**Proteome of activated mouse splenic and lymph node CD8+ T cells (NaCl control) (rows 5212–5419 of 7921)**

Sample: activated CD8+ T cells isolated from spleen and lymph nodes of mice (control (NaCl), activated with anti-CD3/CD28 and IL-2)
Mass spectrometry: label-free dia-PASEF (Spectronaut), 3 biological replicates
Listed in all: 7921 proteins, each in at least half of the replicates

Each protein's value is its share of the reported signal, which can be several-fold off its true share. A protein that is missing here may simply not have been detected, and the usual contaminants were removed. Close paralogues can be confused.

| rank | gene name | protein name | share (ppm) |
| --- | --- | --- | --- |
| 5212 | Tank | TRAF family member-associated NF-kappa-B activator | 14 |
| 5213 | Becn1 | Beclin-1 | 14 |
| 5214 | Spag5 | Sperm-associated antigen 5 | 14 |
| 5215 | Aida | Axin interactor, dorsalization-associated protein | 14 |
| 5216 | Map3k8 | Mitogen-activated protein kinase kinase kinase 8 | 14 |
| 5217 | Anxa3 | Annexin A3 | 14 |
| 5218 | Pithd1 | PITH domain-containing protein 1 | 14 |
| 5219 | Micos10 | MICOS complex subunit Mic10 | 14 |
| 5220 | L3mbtl3 | Lethal(3)malignant brain tumor-like protein 3 | 14 |
| 5221 | Polr2m | DNA-directed RNA polymerase II subunit GRINL1A | 14 |
| 5222 | Hs1bp3 | HCLS1-binding protein 3 | 14 |
| 5223 | Hps6 | BLOC-2 complex member HPS6 | 14 |
| 5224 | Zmym3 | Zinc finger MYM-type protein 3 | 14 |
| 5225 | Flad1 | FAD synthase | 14 |
| 5226 | Smg5 | Nonsense-mediated mRNA decay factor SMG5 | 14 |
| 5227 | Zbtb11 | Zinc finger and BTB domain-containing protein 11 | 14 |
| 5228 | Xrcc4 | DNA repair protein XRCC4 | 14 |
| 5229 | Impa2 | Inositol monophosphatase 2 | 14 |
| 5230 | Cd81 | CD81 antigen | 14 |
| 5231 | Nucks1 | Nuclear ubiquitous casein and cyclin-dependent kinase substrate 1 | 14 |
| 5232 | Wdr7 | WD repeat-containing protein 7 | 14 |
| 5233 | Nme4 | Nucleoside diphosphate kinase, mitochondrial | 14 |
| 5234 | Vmp1 | Vacuole membrane protein 1 | 14 |
| 5235 | Cox15 | Heme A synthase COX15 | 14 |
| 5236 | Aff4 | AF4/FMR2 family member 4 | 14 |
| 5237 | Ppp4r1 | Serine/threonine-protein phosphatase 4 regulatory subunit 1 | 14 |
| 5238 | Itfg2 | KICSTOR complex protein ITFG2 | 14 |
| 5239 | Cep97 | Centrosomal protein of 97 kDa | 14 |
| 5240 | Lrrc8c | Volume-regulated anion channel subunit LRRC8C | 14 |
| 5241 | Ino80b | INO80 complex subunit B | 14 |
| 5242 | Fam193a | Protein FAM193A | 14 |
| 5243 | Ppp1r35 | Protein phosphatase 1 regulatory subunit 35 | 14 |
| 5244 | Tm9sf1 | Transmembrane 9 superfamily member 1 | 14 |
| 5245 | Tmem209 | Transmembrane protein 209 | 14 |
| 5246 | Katnal1 | Katanin p60 ATPase-containing subunit A-like 1 | 14 |
| 5247 | Epx | Eosinophil peroxidase | 14 |
| 5248 | Pros1 | Vitamin K-dependent protein S | 14 |
| 5249 | Pop5 | Ribonuclease P/MRP protein subunit POP5 | 14 |
| 5250 | Slfn1 | Schlafen family member 1 | 14 |
| 5251 | Braf | Serine/threonine-protein kinase B-raf | 14 |
| 5252 | Agap3 | Arf-GAP with GTPase, ANK repeat and PH domain-containing protein 3 | 14 |
| 5253 | Acadsb | Short/branched chain specific acyl-CoA dehydrogenase, mitochondrial | 14 |
| 5254 | Ptcd1 | Pentatricopeptide repeat-containing protein 1, mitochondrial | 14 |
| 5255 | Irf9 | Interferon regulatory factor 9 | 14 |
| 5256 | Qrsl1 | Glutamyl-tRNA(Gln) amidotransferase subunit A, mitochondrial | 14 |
| 5257 | Parp4 | Protein mono-ADP-ribosyltransferase PARP4 | 14 |
| 5258 | Ccnb2 | G2/mitotic-specific cyclin-B2 | 14 |
| 5259 | Cc2d1a | Coiled-coil and C2 domain-containing protein 1A | 14 |
| 5260 | Myc | Myc proto-oncogene protein | 14 |
| 5261 | Cwf19l2 | CWF19-like protein 2 | 14 |
| 5262 | Mrtfb | Myocardin-related transcription factor B | 14 |
| 5263 | Agfg2 | Arf-GAP domain and FG repeat-containing protein 2 | 14 |
| 5264 | Polr3k | DNA-directed RNA polymerase III subunit RPC10 | 14 |
| 5265 | Atg16l2 | Protein Atg16l2 | 14 |
| 5266 | Eef2kmt | Protein-lysine N-methyltransferase EEF2KMT | 14 |
| 5267 | Pja1 | E3 ubiquitin-protein ligase Praja-1 | 14 |
| 5268 | Gfod1 | Glucose-fructose oxidoreductase domain-containing protein 1 | 14 |
| 5269 | Timmdc1 | Complex I assembly factor TIMMDC1, mitochondrial | 14 |
| 5270 | B3galt6 | Beta-1,3-galactosyltransferase 6 | 14 |
| 5271 | Atp11c | Phospholipid-transporting ATPase 11C | 14 |
| 5272 | Dicer1 | Endoribonuclease Dicer | 13 |
| 5273 | Spg7 | Mitochondrial inner membrane m-AAA protease component paraplegin | 13 |
| 5274 | Map7 | Ensconsin | 13 |
| 5275 | Kif14 | Kinesin-like protein KIF14 | 13 |
| 5276 | Strip1 | Striatin-interacting protein 1 | 13 |
| 5277 | Atg13 | Autophagy-related protein 13 | 13 |
| 5278 | Ergic1 | Endoplasmic reticulum-Golgi intermediate compartment protein 1 | 13 |
| 5279 | Ttc14 | Tetratricopeptide repeat protein 14 | 13 |
| 5280 | Retreg1 | Reticulophagy regulator 1 | 13 |
| 5281 | Ado | 2-aminoethanethiol dioxygenase | 13 |
| 5282 | Smim26 | Gene model 561, (NCBI) | 13 |
| 5283 | Eif2ak4 | Non-specific serine/threonine protein kinase | 13 |
| 5284 | Haao | 3-hydroxyanthranilate 3,4-dioxygenase | 13 |
| 5285 | Itga5 | Integrin alpha-5 | 13 |
| 5286 | Neu1 | Sialidase-1 | 13 |
| 5287 | Akap9 | A-kinase anchor protein 9 | 13 |
| 5288 | Eci2 | Enoyl-CoA delta isomerase 2 | 13 |
| 5289 | B4galt1 | Beta-1,4-galactosyltransferase 1 | 13 |
| 5290 | Usp12 | Ubiquitin carboxyl-terminal hydrolase 12 | 13 |
| 5291 | Them6 | Protein THEM6 | 13 |
| 5292 | Map3k2 | Mitogen-activated protein kinase kinase kinase 2 | 13 |
| 5293 | Dip2c | Dip2c protein | 13 |
| 5294 | Dars2 | Aspartate--tRNA ligase, mitochondrial | 13 |
| 5295 | Unc119 | Protein unc-119 homolog A | 13 |
| 5296 | Q3TBP4 | N-terminal amino-acid N(alpha)-acetyltransferase NatA | 13 |
| 5297 | Aptx | Aprataxin | 13 |
| 5298 | Fbxw8 | F-box/WD repeat-containing protein 8 | 13 |
| 5299 | Gan | Gigaxonin | 13 |
| 5300 | Dop1a | Protein DOP1A | 13 |
| 5301 | Tnfrsf1b | Tumor necrosis factor receptor superfamily member 1B | 13 |
| 5302 | Tars3 | Threonine--tRNA ligase 2, cytoplasmic | 13 |
| 5303 | Peli1 | E3 ubiquitin-protein ligase pellino homolog 1 | 13 |
| 5304 | Lgals3bp | Galectin-3-binding protein | 13 |
| 5305 | Hmox1 | Heme oxygenase 1 | 13 |
| 5306 | Pip4k2c | Phosphatidylinositol 5-phosphate 4-kinase type-2 gamma | 13 |
| 5307 | Pced1b | PC-esterase domain-containing protein 1B | 13 |
| 5308 | Wwp2 | NEDD4-like E3 ubiquitin-protein ligase WWP2 | 13 |
| 5309 | Wdr59 | GATOR2 complex protein WDR59 | 13 |
| 5310 | Znf131 | Zinc finger protein 131 | 13 |
| 5311 | Cep350 | Centrosome-associated protein 350 | 13 |
| 5312 | Foxo3 | Forkhead box protein O3 | 13 |
| 5313 | Cln5 | Bis(monoacylglycero)phosphate synthase CLN5 | 13 |
| 5314 | Serpinf1 | Pigment epithelium-derived factor | 13 |
| 5315 | Bcr | Breakpoint cluster region protein | 13 |
| 5316 | Mospd2 | Motile sperm domain-containing protein 2 | 13 |
| 5317 | Prkcq | Protein kinase C theta type | 13 |
| 5318 | Sypl1 | Synaptophysin-like protein 1 | 13 |
| 5319 | Arhgap19 | Rho GTPase-activating protein 19 | 13 |
| 5320 | Tmx2 | Thioredoxin-related transmembrane protein 2 | 13 |
| 5321 | Mis18bp1 | Mis18-binding protein 1 | 13 |
| 5322 | Fbxl6 | F-box/LRR-repeat protein 6 | 13 |
| 5323 | Hltf | Helicase-like transcription factor | 13 |
| 5324 | Chkb | Choline/ethanolamine kinase | 13 |
| 5325 | Taf4b | Transcription initiation factor TFIID subunit 4B | 13 |
| 5326 | Dpcd | Protein DPCD | 13 |
| 5327 | Fignl1 | Fidgetin-like protein 1 | 13 |
| 5328 | Irs2 | Insulin receptor substrate 2 | 13 |
| 5329 | Krit1 | Krev interaction trapped protein 1 | 13 |
| 5330 | Clk4 | Dual specificity protein kinase CLK4 | 13 |
| 5331 | Uxs1 | UDP-glucuronic acid decarboxylase 1 | 13 |
| 5332 | Capn15 | Calpain-15 | 13 |
| 5333 | Zrsr2 | U2 small nuclear ribonucleoprotein auxiliary factor 35 kDa subunit-related protein 2 | 13 |
| 5334 | Rbbp9 | Serine hydrolase RBBP9 | 13 |
| 5335 | Gimap1 | GTPase IMAP family member 1 | 13 |
| 5336 | Q6ZQL9 | cDNA fis, clone TRACH3022910, highly similar to Mus musculus interferon-g induced GTPase (Gtpi-pending) | 13 |
| 5337 | Timm21 | Mitochondrial import inner membrane translocase subunit Tim21 | 13 |
| 5338 | Oxnad1 | Oxidoreductase NAD-binding domain-containing protein 1 | 13 |
| 5339 | Sfxn2 | Sideroflexin-2 | 13 |
| 5340 | Tmc8 | Transmembrane channel-like protein 8 | 13 |
| 5341 | Scamp4 | Secretory carrier-associated membrane protein 4 | 13 |
| 5342 | Nme6 | Nucleoside diphosphate kinase 6 | 13 |
| 5343 | Gpbp1l1 | Vasculin-like protein 1 | 13 |
| 5344 | Hint2 | Adenosine 5'-monophosphoramidase HINT2 | 13 |
| 5345 | Rmnd5b | E3 ubiquitin-protein transferase RMND5B | 13 |
| 5346 | Nfil3 | Nuclear factor interleukin-3-regulated protein | 13 |
| 5347 | Ppp2r3c | Serine/threonine-protein phosphatase 2A regulatory subunit B'' subunit gamma | 13 |
| 5348 | Alkbh6 | Probable RNA/DNA demethylase ALKBH6 | 13 |
| 5349 | Zfat | Zinc finger protein ZFAT | 13 |
| 5350 | Ehd2 | EH domain-containing protein 2 | 13 |
| 5351 | Tceanc2 | Transcription elongation factor A N-terminal and central domain-containing protein 2 | 13 |
| 5352 | Ccne2 | Cyclin E2 | 13 |
| 5353 | Lamp2 | Lysosome-associated membrane glycoprotein 2 | 13 |
| 5354 | Tmed4 | Transmembrane emp24 domain-containing protein 4 | 13 |
| 5355 | Senp2 | Sentrin-specific protease 2 | 13 |
| 5356 | Tyw5 | tRNA wybutosine-synthesizing protein 5 | 13 |
| 5357 | Pcmtd2 | Protein-L-isoaspartate O-methyltransferase domain-containing protein 2 | 13 |
| 5358 | Strada | STE20-related kinase adapter protein alpha | 13 |
| 5359 | Lrif1 | Ligand-dependent nuclear receptor-interacting factor 1 | 13 |
| 5360 | Adat1 | tRNA-specific adenosine deaminase 1 | 13 |
| 5361 | Phykpl | 5-phosphohydroxy-L-lysine phospho-lyase | 13 |
| 5362 | Tasor2 | Protein TASOR 2 | 13 |
| 5363 | Fxyd5 | FXYD domain-containing ion transport regulator 5 | 13 |
| 5364 | Stard7 | START domain containing 7 | 13 |
| 5365 | Zeb1 | Zinc finger E-box-binding homeobox 1 | 13 |
| 5366 | Tcf3 | Transcription factor E2-alpha | 13 |
| 5367 | Cdca7l | Cell division cycle-associated 7-like protein | 13 |
| 5368 | Pex5 | Peroxisomal targeting signal 1 receptor | 13 |
| 5369 | Cdkn2aipnl | CDKN2AIP N-terminal-like protein | 13 |
| 5370 | Pias1 | E3 SUMO-protein ligase PIAS1 | 13 |
| 5371 | Ppp1r16b | Protein phosphatase 1 regulatory inhibitor subunit 16B | 13 |
| 5372 | Atp13a3 | Polyamine-transporting ATPase 13A3 | 13 |
| 5373 | Ift22 | Intraflagellar transport protein 22 homolog | 13 |
| 5374 | Evi2b | Protein EVI2B | 13 |
| 5375 | Nck2 | Cytoplasmic protein NCK2 | 13 |
| 5376 | Atp5mj | ATP synthase F(0) complex subunit j, mitochondrial | 13 |
| 5377 | Thap11 | THAP domain-containing protein 11 | 13 |
| 5378 | Taf1c | TATA box-binding protein-associated factor RNA polymerase I subunit C | 13 |
| 5379 | Rpusd3 | Mitochondrial mRNA pseudouridine synthase Rpusd3 | 13 |
| 5380 | Usp3 | Ubiquitin carboxyl-terminal hydrolase 3 | 13 |
| 5381 | Rad9a | Cell cycle checkpoint control protein RAD9A | 13 |
| 5382 | Atg101 | Autophagy-related protein 101 | 13 |
| 5383 | Dapp1 | Dual adapter for phosphotyrosine and 3-phosphotyrosine and 3-phosphoinositide | 13 |
| 5384 | Cdc37l1 | Hsp90 co-chaperone Cdc37-like 1 | 13 |
| 5385 | Tfb2m | Dimethyladenosine transferase 2, mitochondrial | 13 |
| 5386 | Hrob | Homologous recombination OB-fold protein | 13 |
| 5387 | Slc2a6 | Solute carrier family 2, facilitated glucose transporter member 6 | 13 |
| 5388 | Lrrc41 | Leucine-rich repeat-containing protein 41 | 13 |
| 5389 | Csnk1e | Casein kinase I isoform epsilon | 13 |
| 5390 | Q8K039 | Uncharacterized protein KIAA1143 homolog | 13 |
| 5391 | Fah | Fumarylacetoacetase | 13 |
| 5392 | Cd74 | H-2 class II histocompatibility antigen gamma chain | 13 |
| 5393 | Slc25a30 | Kidney mitochondrial carrier protein 1 | 13 |
| 5394 | Wdr91 | WD repeat-containing protein 91 | 13 |
| 5395 | Hacd2 | Very-long-chain (3R)-3-hydroxyacyl-CoA dehydratase 2 | 13 |
| 5396 | Ciao3 | Cytosolic iron-sulfur assembly component 3 | 13 |
| 5397 | Supt20 | SPT20 SAGA complex component | 13 |
| 5398 | Pdpr | Pyruvate dehydrogenase phosphatase regulatory subunit, mitochondrial | 13 |
| 5399 | Dtwd2 | tRNA-uridine aminocarboxypropyltransferase 2 | 13 |
| 5400 | Pik3c2a | Phosphatidylinositol 4-phosphate 3-kinase C2 domain-containing subunit alpha | 13 |
| 5401 | Amdhd2 | N-acetylglucosamine-6-phosphate deacetylase | 13 |
| 5402 | Acyp2 | Acylphosphatase-2 | 13 |
| 5403 | Fam3c | Protein FAM3C | 13 |
| 5404 | Rab3ip | Rab-3A-interacting protein | 13 |
| 5405 | Cpt2 | Carnitine O-palmitoyltransferase 2, mitochondrial | 13 |
| 5406 | Whr1 | Winged helix repair factor 1 | 13 |
| 5407 | Ldlrap1 | Low density lipoprotein receptor adapter protein 1 | 13 |
| 5408 | Msantd2 | Myb/SANT-like DNA-binding domain-containing protein 2 | 13 |
| 5409 | Rnf169 | E3 ubiquitin-protein ligase RNF169 | 13 |
| 5410 | Cdk5rap1 | Mitochondrial tRNA methylthiotransferase CDK5RAP1 | 13 |
| 5411 | Sorbs1 | Sorbin and SH3 domain-containing protein 1 | 13 |
| 5412 | Gpsm1 | G-protein-signaling modulator 1 | 13 |
| 5413 | Ggact | Gamma-glutamylaminecyclotransferase | 13 |
| 5414 | Derl1 | Derlin-1 | 13 |
| 5415 | Tfpt | TCF3 fusion partner homolog | 13 |
| 5416 | Thtpa | Thiamine-triphosphatase | 13 |
| 5417 | Kptn | KICSTOR complex protein kaptin | 13 |
| 5418 | Prmt6 | Protein arginine N-methyltransferase 6 | 13 |
| 5419 | Ap4e1 | AP-4 complex subunit epsilon-1 | 13 |